**Cerebral cortex metabolites of fed mice with neuron-specific Depdc5 deletion versus wild type**

Cortex from fed mice lacking Depdc5 in neurons was compared with cortex from fed wild-type littermates aged 6-9 weeks. DEPDC5 is part of GATOR1, a complex that inhibits mTORC1 when amino acids are scarce, so its loss leaves mTORC1 more active. Mutations in DEPDC5 are a common cause of inherited focal epilepsy.

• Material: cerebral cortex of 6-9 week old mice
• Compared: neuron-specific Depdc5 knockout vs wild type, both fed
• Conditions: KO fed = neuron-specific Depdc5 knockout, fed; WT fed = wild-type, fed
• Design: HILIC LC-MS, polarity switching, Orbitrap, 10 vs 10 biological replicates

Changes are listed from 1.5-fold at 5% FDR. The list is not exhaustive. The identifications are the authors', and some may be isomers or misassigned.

Of 193 compounds tested, 2 were higher and 2 lower in “KO fed” than in “WT fed”.

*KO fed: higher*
N-Carbamoylaspartic acid: 2.1x, 10/10 agree; Guanidoacetic acid: 1.6x, 10/10 agree.

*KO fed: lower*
Glutamine: 1.6x, 10/10 agree; Homoserine or Threonine: 1.5x, 9/10 agree.

N-carbamoylaspartate, an early intermediate in pyrimidine synthesis, is the largest increase. It is made by the enzyme CAD, which is activated downstream of mTORC1. Glutamine, the nitrogen donor for this pathway, is lower in knockout cortex. Because the deletion is limited to neurons, these changes are diluted by glia and other cells in the tissue.